# Protein content of the mouse hypothalamus (rows 1–266 of 2401)

Whole hypothalami were dissected from adult control mice kept on a normal sleep schedule and their proteins were measured by LC-MS/MS. The hypothalamus is a small region at the base of the forebrain that controls hormone release, feeding and sleep–wake timing, and it contains neurons, astrocytes, oligodendrocytes and microglia.

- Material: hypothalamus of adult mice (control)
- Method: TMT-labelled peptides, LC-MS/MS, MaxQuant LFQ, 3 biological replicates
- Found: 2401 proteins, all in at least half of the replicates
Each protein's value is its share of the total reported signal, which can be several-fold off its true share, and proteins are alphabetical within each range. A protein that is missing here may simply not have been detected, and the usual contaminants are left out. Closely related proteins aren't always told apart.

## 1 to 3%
Gene	Protein
Actbl2	Beta-actin-like protein 2
Actg1	Actin, cytoplasmic 2
Mbp	Myelin basic protein
Plp1	Myelin proteolipid protein
Tuba1b	Tubulin alpha-1B chain
Tubb2a	Tubulin beta-2A chain
Tubb4b	Tubulin beta-4B chain
Ywhaz	14-3-3 protein zeta/delta

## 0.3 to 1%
Gene	Description
Aco2	Aconitate hydratase, mitochondrial
Alb	Albumin
Aldoa	Fructose-bisphosphate aldolase A
Atp1a3	Sodium/potassium-transporting ATPase subunit alpha-3
Atp1b1	Sodium/potassium-transporting ATPase subunit beta-1
Atp5f1a	ATP synthase F(1) complex subunit alpha, mitochondrial
Atp5f1b	ATP synthase F(1) complex catalytic subunit beta, mitochondrial
Basp1	Brain acid soluble protein 1
Calm3/Calm2/Calm1/…	Calmodulin-3
Ckb	Creatine kinase B-type
Ckmt1	Creatine kinase U-type, mitochondrial
Cnp	2',3'-cyclic-nucleotide 3'-phosphodiesterase
Dpysl2	Dihydropyrimidinase-related protein 2
Eno1	Alpha-enolase
Eno2	Gamma-enolase
Gap43	Neuromodulin
Gapdh	Glyceraldehyde-3-phosphate dehydrogenase
Glul	Glutamine synthetase
Got2	Aspartate aminotransferase, mitochondrial
Gpm6a	Neuronal membrane glycoprotein M6-a
H3-3a/H3-5/H3c2/…	Histone H3.3
H4c1	Histone H4
Hibch	3-hydroxyisobutyryl-CoA hydrolase, mitochondrial
Hist1h2ap/Hist1h2ao/Hist1h2an/…	Histone H2A type 1-P
Hist1h2bp/H2bc12/H2bc4/…	Histone H2B type 1-P
Hmgb1	High mobility group protein B1
Hspa8	Heat shock cognate 71 kDa protein
Ldha	L-lactate dehydrogenase A chain
Mdh1	Malate dehydrogenase, cytoplasmic
Mdh2	Malate dehydrogenase, mitochondrial
Pkm	Pyruvate kinase PKM
Ppia	Peptidyl-prolyl cis-trans isomerase A
Rab6a	Ras-related protein Rab-6A
Rps27a/Uba52/Ubb/…	Ubiquitin-ribosomal protein eS31 fusion protein
Slc1a2	Excitatory amino acid transporter 2
Slc1a3	Excitatory amino acid transporter 1
Slc25a4	ADP/ATP translocase 1
Slc6a11	Sodium- and chloride-dependent GABA transporter 3
Sncb	Beta-synuclein
Stmn1	Stathmin
Stxbp1	Syntaxin-binding protein 1
Tmsb10	Thymosin beta-10
Tpi1	Triosephosphate isomerase
Tuba1a/Tuba3a	Tubulin alpha-1A chain
Tuba4a	Tubulin alpha-4A chain
Tubb4a	Tubulin beta-4A chain
Tubb5	Tubulin beta-5 chain
Ywhae	14-3-3 protein epsilon
Ywhag	14-3-3 protein gamma

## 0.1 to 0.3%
Gene	Protein name
Abat	4-aminobutyrate aminotransferase, mitochondrial
Aldoc	Fructose-bisphosphate aldolase C
Arf1/Arf3	ADP-ribosylation factor 1
Arf5	ADP-ribosylation factor 5
Atp1a2	Sodium/potassium-transporting ATPase subunit alpha-2
Atp1b2	Sodium/potassium-transporting ATPase subunit beta-2
Atp5f1c	ATP synthase F(1) complex subunit gamma, mitochondrial
Atp5f1d	ATP synthase F(1) complex subunit delta, mitochondrial
Atp5pb	ATP synthase peripheral stalk subunit b, mitochondrial
Atp5pd	ATP synthase peripheral stalk subunit d, mitochondrial
Atp5po	ATP synthase peripheral stalk subunit OSCP, mitochondrial
Atp6v1a	V-type proton ATPase catalytic subunit A
Atp6v1b2	V-type proton ATPase subunit B, brain isoform
Atp6v1e1	V-type proton ATPase subunit E 1
Ca2	Carbonic anhydrase 2
Camk2a	Calcium/calmodulin-dependent protein kinase type II subunit alpha
Camk2b	Calcium/calmodulin-dependent protein kinase type II subunit beta
Cend1	Cell cycle exit and neuronal differentiation protein 1
Cfl1	Cofilin-1
Cltc	Clathrin heavy chain 1
Cntn1	Contactin-1
Cox4i1	Cytochrome c oxidase subunit 4 isoform 1, mitochondrial
Cox5a	Cytochrome c oxidase subunit 5A, mitochondrial
Cox5b	Cytochrome c oxidase subunit 5B, mitochondrial
Cox6b1	Cytochrome c oxidase subunit 6B1
Cox7c	Cytochrome c oxidase subunit 7C, mitochondrial
Crmp1	Dihydropyrimidinase-related protein 1
Cs	Citrate synthase, mitochondrial
Cycs	Cytochrome c, somatic
Dbi	Acyl-CoA-binding protein
Dbn1	Drebrin
Dnajc5	DnaJ homolog subfamily C member 5
Dnm1	Dynamin-1
Dnm3	Dynamin-3
Dpysl3	Dihydropyrimidinase-related protein 3
Eef1a1	Elongation factor 1-alpha 1
Eef1a2	Elongation factor 1-alpha 2
Fkbp1a	Peptidyl-prolyl cis-trans isomerase FKBP1A
Gad2	Glutamate decarboxylase 2
Gdi1	Rab GDP dissociation inhibitor alpha
Glud1	Glutamate dehydrogenase 1, mitochondrial
Gnao1	Guanine nucleotide-binding protein G(o) subunit alpha
Gnb1	Guanine nucleotide-binding protein G(I)/G(S)/G(T) subunit beta-1
Gnb2	Guanine nucleotide-binding protein G(I)/G(S)/G(T) subunit beta-2
Gng2	Guanine nucleotide-binding protein G(I)/G(S)/G(O) subunit gamma-2
Got1	Aspartate aminotransferase, cytoplasmic
Gpi	Glucose-6-phosphate isomerase
H1-2	Histone H1.2
H1-4	Histone H1.4
Hk1	Hexokinase-1
Hnrnpa2b1	Heterogeneous nuclear ribonucleoproteins A2/B1
Hsp90aa1	Heat shock protein HSP 90-alpha
Hsp90ab1	Heat shock protein HSP 90-beta
Hspa12a	Heat shock 70 kDa protein 12A
Hspd1	60 kDa heat shock protein, mitochondrial
Hspe1	10 kDa heat shock protein, mitochondrial
Idh3a	Isocitrate dehydrogenase [NAD] subunit alpha, mitochondrial
Ina	Alpha-internexin
Ldhb	L-lactate dehydrogenase B chain
Ly6h	Lymphocyte antigen 6H
Mapt	Microtubule-associated protein tau
Marcks	Myristoylated alanine-rich C-kinase substrate
Mif	Macrophage migration inhibitory factor
Mog	Myelin-oligodendrocyte glycoprotein
Mt3	Metallothionein-3
Mtco2	Cytochrome c oxidase subunit 2
Mthfd1l	Monofunctional C1-tetrahydrofolate synthase, mitochondrial
Myo1d	Unconventional myosin-Id
Naxe	NAD(P)H-hydrate epimerase
Ncam1	Neural cell adhesion molecule 1
Ndrg2	Protein NDRG2
Ndufa10	NADH dehydrogenase [ubiquinone] 1 alpha subcomplex subunit 10, mitochondrial
Ndufa13	NADH dehydrogenase [ubiquinone] 1 alpha subcomplex subunit 13
Ndufa4	Cytochrome c oxidase subunit NDUFA4
Nefl	Neurofilament light polypeptide
Nefm	Neurofilament medium polypeptide
Nme1	Nucleoside diphosphate kinase A
Nsf	Vesicle-fusing ATPase
Osbpl1a	Oxysterol-binding protein-related protein 1
Pacsin1	Protein kinase C and casein kinase substrate in neurons protein 1
Pcsk1n	ProSAAS
Pebp1	Phosphatidylethanolamine-binding protein 1
Pfn1	Profilin-1
Pfn2	Profilin-2
Pgam1	Phosphoglycerate mutase 1
Pgk1	Phosphoglycerate kinase 1
Ppp2r1a	Serine/threonine-protein phosphatase 2A 65 kDa regulatory subunit A alpha isoform
Ppp3ca	Protein phosphatase 3 catalytic subunit alpha
Prdx2	Peroxiredoxin-2
Prdx5	Peroxiredoxin-5, mitochondrial
Psma6	Proteasome subunit alpha type-6
Rab1a	Ras-related protein Rab-1A
Rab3a	Ras-related protein Rab-3A
Rac1	Ras-related C3 botulinum toxin substrate 1
Rps25	Small ribosomal subunit protein eS25
Rtn1	Reticulon-1
Rtn3	Reticulon-3
Slc25a3	Solute carrier family 25 member 3
Slc25a5	ADP/ATP translocase 2
Slc4a4	Electrogenic sodium bicarbonate cotransporter 1
Sncg	Gamma-synuclein
Sod1	Superoxide dismutase [Cu-Zn]
Sod2	Superoxide dismutase [Mn], mitochondrial
Sptan1	Spectrin alpha chain, non-erythrocytic 1
Stx1b	Syntaxin-1B
Syn1	Synapsin-1
Syn2	Synapsin-2
Syngr3	Synaptogyrin-3
Syp	Synaptophysin
Syt1	Synaptotagmin-1
Thy1	Thy-1 membrane glycoprotein
Tkt	Transketolase
Tpm3	Tropomyosin alpha-3 chain
Tppp	Tubulin polymerization-promoting protein
Tubb3	Tubulin beta-3 chain
Uchl1	Ubiquitin carboxyl-terminal hydrolase isozyme L1
Uqcrc1	Cytochrome b-c1 complex subunit 1, mitochondrial
Uqcrh	Cytochrome b-c1 complex subunit 6, mitochondrial
Vamp2	Vesicle-associated membrane protein 2
Vcp	Transitional endoplasmic reticulum ATPase
Vdac1	Non-selective voltage-gated ion channel VDAC1
Vdac2	Non-selective voltage-gated ion channel VDAC2
Vsnl1	Visinin-like protein 1
Ywhab	14-3-3 protein beta/alpha
Ywhaq	14-3-3 protein theta

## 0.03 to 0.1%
Gene	Name
Aars1	Alanine--tRNA ligase, cytoplasmic
Acat1	Acetyl-CoA acetyltransferase, mitochondrial
Acta1/Actc1/Actg2/…	Actin, alpha skeletal muscle
Ahcyl1	S-adenosylhomocysteine hydrolase-like protein 1
Akr1b1	Aldo-keto reductase family 1 member B1
Aldh3a2	Aldehyde dehydrogenase family 3 member A2
Anxa5	Annexin A5
Ap2a1	AP-2 complex subunit alpha-1
Ap2a2	AP-2 complex subunit alpha-2
Ap2b1	AP-2 complex subunit beta
Arhgdia	Rho GDP-dissociation inhibitor 1
Atp1a1	Sodium/potassium-transporting ATPase subunit alpha-1
Atp2a2	Sarcoplasmic/endoplasmic reticulum calcium ATPase 2
Atp5f1e	ATP synthase F(1) complex subunit epsilon, mitochondrial
Atp5me	ATP synthase F(0) complex subunit e, mitochondrial
Atp5mf	ATP synthase F(0) complex subunit f, mitochondrial
Atp5mg	ATP synthase F(0) complex subunit g, mitochondrial
Atp5pf	ATP synthase peripheral stalk subunit F6, mitochondrial
Atp6v0d1	V-type proton ATPase subunit d 1
Atp6v1h	V-type proton ATPase subunit H
Calb1	Calbindin
Clta	Clathrin light chain A
Cox6c	Cytochrome c oxidase subunit 6C
Cox7b	Cytochrome c oxidase subunit 7B, mitochondrial
Cplx2	Complexin-2
Cse1l	Exportin-2
Cyc1	Cytochrome c1, heme protein, mitochondrial
Dlat	Dihydrolipoyllysine-residue acetyltransferase component of pyruvate dehydrogenase complex, mitochondrial
Dnm2	Dynamin-2
Dpysl5	Dihydropyrimidinase-related protein 5
Dynll2	Dynein light chain 2, cytoplasmic
Epb41l3	Band 4.1-like protein 3
Gatd3	Glutamine amidotransferase-like class 1 domain-containing protein 3, mitochondrial
Gdi2	Rab GDP dissociation inhibitor beta
Gfap	Glial fibrillary acidic protein
Gstm1	Glutathione S-transferase Mu 1
Gstp1/Gstp2	Glutathione S-transferase P 1
Hnrnpa3	Heterogeneous nuclear ribonucleoprotein A3
Idh3g	Isocitrate dehydrogenase [NAD] subunit gamma 1, mitochondrial
Kif21a	Kinesin-like protein KIF21A
Lsamp	Limbic system-associated membrane protein
Mag	Myelin-associated glycoprotein
Map2	Microtubule-associated protein 2
Map6	Microtubule-associated protein 6
Mical3	[F-actin]-monooxygenase MICAL3
Mtco1	Cytochrome c oxidase subunit 1
Ncdn	Neurochondrin
Ndufa9	NADH dehydrogenase [ubiquinone] 1 alpha subcomplex subunit 9, mitochondrial
Ndufab1	Acyl carrier protein, mitochondrial
Ndufs3	NADH dehydrogenase [ubiquinone] iron-sulfur protein 3, mitochondrial
Ndufv1	NADH dehydrogenase [ubiquinone] flavoprotein 1, mitochondrial
Nme2	Nucleoside diphosphate kinase B
Nrgn	Neurogranin
Park7	Parkinson disease protein 7 homolog
Pdha1	Pyruvate dehydrogenase E1 component subunit alpha, somatic form, mitochondrial
Pdhb	Pyruvate dehydrogenase E1 component subunit beta, mitochondrial
Ppp3r1	Calcineurin subunit B type 1
Prdx6	Peroxiredoxin-6
Prune1	Exopolyphosphatase PRUNE1
Pura	Transcriptional activator protein Pur-alpha
Rap1b	Ras-related protein Rap-1b
Rps12	Small ribosomal subunit protein eS12
Selenbp1/Selenbp2	Methanethiol oxidase
Septin5	Septin-5
Septin7	Septin-7
Sirt2	NAD-dependent protein deacetylase sirtuin-2
Slc6a1	Sodium- and chloride-dependent GABA transporter 1
Snap25	Synaptosomal-associated protein 25
Snap91	Clathrin coat assembly protein AP180
Snca	Alpha-synuclein
Sptbn1	Spectrin beta chain, non-erythrocytic 1
Stip1	Stress-induced-phosphoprotein 1
Suclg1	Succinate--CoA ligase [ADP/GDP-forming] subunit alpha, mitochondrial
Sv2a	Synaptic vesicle glycoprotein 2A
Tagln3	Transgelin-3
Tspan2	Tetraspanin-2
Txn	Thioredoxin
Uba1	Ubiquitin-like modifier-activating enzyme 1
Uqcr10	Cytochrome b-c1 complex subunit 9
Uqcrb	Cytochrome b-c1 complex subunit 7
Uqcrc2	Cytochrome b-c1 complex subunit 2, mitochondrial
Uqcrfs1	Cytochrome b-c1 complex subunit Rieske, mitochondrial
Vdac3	Non-selective voltage-gated ion channel VDAC3
Wdr11	WD repeat-containing protein 11

The most abundant proteins are typical of nervous tissue: cytoskeletal tubulins and actins, 14-3-3 proteins, the neuronal Na+/K+-ATPase alpha-3 subunit, and growth-associated proteins such as stathmin, BASP1 and neuromodulin. Myelin basic protein, proteolipid protein and CNP reflect the myelinated fibre tracts in and around the region, while glutamine synthetase and the glutamate and GABA transporters mark astrocytes. Haemoglobin chains rank near the top because the dissected tissue retains blood.